Title: Staphylococcus aureus SAUSA300_0841, Type II NADH:quinone oxidoreductase [A0A0H2XK09]

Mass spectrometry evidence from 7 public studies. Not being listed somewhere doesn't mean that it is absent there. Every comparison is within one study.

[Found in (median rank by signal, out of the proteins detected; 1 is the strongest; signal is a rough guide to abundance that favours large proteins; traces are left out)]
• cultured cells: #410 of 1400 (7 studies, 330 to 870)

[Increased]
• 16 h vs 3 h of growth, in cells of Staphylococcus aureus USA300 LAC grown in TSB: 1.7x (n=4)
• 16 h vs 3 h of growth, in secreted proteins from Staphylococcus aureus USA300 LAC cultures grown in TSB: 2.3x (n=4)
• growth in milk vs growth on BHI, in Staphylococcus aureus JE2 (MRSA) cultures grown on agar: 2.8x (n=5)
• growth in milk vs growth on bovine serum, in Staphylococcus aureus JE2 (MRSA) cultures grown on agar: 2.5x (n=5)

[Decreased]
• 500 µM 2,2-dipyridyl (6 h) vs untreated, in Staphylococcus aureus USA300 LAC wild-type cells grown in TSB: 2.8x (n=3)